Title: Drosophila melanogaster BcDNA:GH07466 Uncharacterized protein, isoform D

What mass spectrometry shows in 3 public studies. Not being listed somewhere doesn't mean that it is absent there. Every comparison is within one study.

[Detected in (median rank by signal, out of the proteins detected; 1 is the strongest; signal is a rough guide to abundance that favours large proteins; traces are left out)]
- larva [no. 3400 of 5000 (1 study)]
- prepupa [no. 4100 of 6900 (1 study)]

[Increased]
- RpS3 heterozygous mutant vs wild type [wing imaginal discs of third-instar larvae of Drosophila melanogaster]: 1.7x (n=3)

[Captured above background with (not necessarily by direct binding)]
- MIM-Emerald pull-down vs yw control pull-down [anti-GFP pull-downs from salivary glands of third instar Drosophila melanogaster larvae]: 3.9x (n=4)